Ffar2 – Free fatty acid receptor 2, Mus musculus

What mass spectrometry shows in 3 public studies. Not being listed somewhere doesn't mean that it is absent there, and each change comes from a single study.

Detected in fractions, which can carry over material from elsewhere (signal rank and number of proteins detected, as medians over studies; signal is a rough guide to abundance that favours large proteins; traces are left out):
* M1 myeloid leukemia cells, cell surface; no. 180 of 800 (1 study)

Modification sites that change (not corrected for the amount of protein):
* S296 phosphorylation (Q8VCK6): mouse 3T3-L1 adipocytes differentiated in culture | chronic insulin vs untreated, both insulin-stimulated | 2.5× lower (n=4)
* S297 phosphorylation (Q8VCK6): mouse Ba/F3 cells expressing FLT3-ITD with the insertion in the juxtamembrane domain | quizartinib (24 h) vs untreated | 2.7× higher (n=4)